== Pgp – Glycerol-3-phosphate phosphatase, Rattus norvegicus ==

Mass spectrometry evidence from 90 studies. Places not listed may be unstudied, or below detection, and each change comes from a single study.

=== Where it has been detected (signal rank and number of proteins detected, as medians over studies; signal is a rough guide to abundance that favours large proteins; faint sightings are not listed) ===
- testis	#45 of 3000 (4 studies, 37 to 72)
- spermatids	#97 of 4200 (1 study)
- spermatocytes	#160 of 4300 (1 study)
- cerebrospinal fluid	#180 of 990 (1 study)
- tibialis anterior muscle	#180 of 640 (1 study)
- muscle	#290 of 1400 (1 study)
- plantaris muscle	#260 of 1100 (1 study)
- skeletal muscle	#410 of 2600 (2 studies, 280 to 550)
- NR8383 macrophages	#350 of 1300 (1 study)
- NR8383 cells	#590 of 3700 (2 studies, 290 to 890)
- left ventricle	#840 of 5400 (1 study)
- Sertoli cells	#790 of 4400 (1 study)
- right atrium	#930 of 5700 (1 study)
- spinal cord	#930 of 5500 (4 studies, 380 to 1300)
- right ventricle	#920 of 5300 (1 study)
- gastrocnemius muscle	#250 of 400 (1 study)
- trigeminal ganglion	#940 of 4800 (1 study)
- left atrium	#1000 of 5600 (1 study)
- heart	#890 of 4100 (10 studies, middle half 720 to 1300)
- frontal cortex	#1200 of 5800 (2 studies, 740 to 1700)
- PC12 cells	#990 of 3600 (3 studies, 930 to 1400)
- submandibular gland	#1200 of 4700 (1 study)
- heart left ventricle	#1000 of 3300 (4 studies, 750 to 1200)
- spinal dorsal horn	#820 of 1700 (1 study)
- visual cortex	#880 of 1900 (1 study)
- blood	#770 of 1400 (1 study)
- medial amygdala	#1400 of 4500 (1 study)
- INS-1E cells	#2200 of 10000 (1 study)
- spleen	#1100 of 2600 (1 study)
- lung	#1600 of 5100 (3 studies, 1300 to 5500)
- kidney	#1400 of 4000 (6 studies, 1200 to 2100)
- INS-1 cells	#1600 of 5000 (1 study)
- heart ventricle	#1100 of 2100 (1 study)
- brain	#1300 of 3000 (8 studies, middle half 980 to 1600)
- cerebellar white matter	#1700 of 4900 (1 study)
- astrocytes	#1500 of 3700 (1 study)
- ovary	#1200 of 2400 (1 study)
- lateral septum	#1500 of 3800 (1 study)
- liver	#1500 of 3700 (7 studies, 1100 to 2500)
- cerebral cortex	#1500 of 3900 (1 study)
- cochlea	#1100 of 2000 (1 study)
- cultured neuronal cells	#2000 of 6300 (1 study)
- urine	#1100 of 1900 (1 study)
- C6 cells	#940 of 1300 (1 study)
- primitive heart tube	#2200 of 7100 (1 study)
- hippocampus	#1800 of 4600 (8 studies, middle half 1700 to 1900)
- cerebellum molecular layer	#1900 of 5100 (1 study)
- heart primordium	#2300 of 7200 (1 study)
- kidney tubules	#2100 of 5900 (1 study)
- oligodendrocyte precursor cells	#1600 of 3400 (1 study)
- cardiomyocytes	#2100 of 4700 (2 studies, 1900 to 2200)
- nucleus accumbens	#2400 of 5900 (2 studies, 1700 to 3100)
- neocortex	#1800 of 3300 (1 study)
- INS-1 832/13 cells	#1900 of 3200 (1 study)
- RCS cells	#1900 of 3400 (1 study)
- cortical neurons	#2300 of 4700 (1 study)
- neurointermediate lobe of pituitary	#3000 of 7400 (2 studies, 2300 to 3600)
- atrial cardiomyocytes	#2400 of 4400 (1 study)
- glomerulus	#2800 of 6200 (1 study)
- bone marrow mesenchymal stromal cells	#3300 of 7300 (1 study)
- thymus	#2400 of 3800 (1 study)
- medial prefrontal cortex	#2600 of 4500 (1 study)
- R28 cells	#2800 of 4200 (1 study)
- prostate	#2600 of 3900 (1 study)

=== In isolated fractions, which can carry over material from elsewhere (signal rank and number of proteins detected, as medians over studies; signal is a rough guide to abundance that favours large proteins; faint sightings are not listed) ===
- spermatids, manchette	#490 of 1700 (1 study)
- INS-1E cells, cytoplasm	#1000 of 6800 (1 study)

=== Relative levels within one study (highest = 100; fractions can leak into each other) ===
- testis 100, skeletal muscle 30, heart 8, brain 6, down to liver 2
- testis 100, skeletal muscle 11, kidney 4, lung 3
- fractions of INS-1E cells: cytoplasm 100, whole 30, nucleus 4, membranes 2

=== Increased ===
- membrane-enriched fraction of rat L6 myoblast cell line differentiated into myotubes; 7-day myotubes vs undifferentiated myoblasts: 1.4x (n=3)
- liver of rats; ZSF1 obese HFpEF vs WKY control: 1.5x (n=5)
- rat RCS chondrosarcoma cells; Torin1 vs untreated, Fam134a knockout: 1.5x (n=4)

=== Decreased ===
- colonic epithelial cells isolated from male Wistar Munich rats; bile acid diet (1% w/w, 10 days) vs control diet: 1.3x (n=5)
- neonatal rat ventricular myocytes in culture; Tbx18 transduction vs GFP transduction: 1.4x (n=5)

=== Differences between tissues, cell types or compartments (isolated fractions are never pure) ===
- femoral bone tissue of rats; defect callus with scaffold vs contralateral bone, diabetic rats, 21 days: 1.3x lower (n=4)
- Rattus norvegicus INS-1E cells; cytoplasm vs total lysate: 2.5x higher (n=3)
- Rattus norvegicus INS-1E cells; membrane fraction vs total lysate: 18x lower (n=3)
- Rattus norvegicus INS-1E cells; nucleus vs total lysate: 7.4x lower (n=3)
- Rattus norvegicus; liver vs brain: 3.2x lower (n=8, technical repeats)
- Rattus norvegicus; skeletal muscle vs liver, both fresh frozen: 6.7x higher (n=4)
- Rattus norvegicus; skeletal muscle vs heart: 4.3x higher (n=8, technical repeats)
- Rattus norvegicus; leg muscle vs kidney: 3.5x higher (n=4)
- Rattus norvegicus; testis vs liver, both fresh frozen: 50x higher (n=4)
- Rattus norvegicus; testis vs kidney: 29x higher (n=4)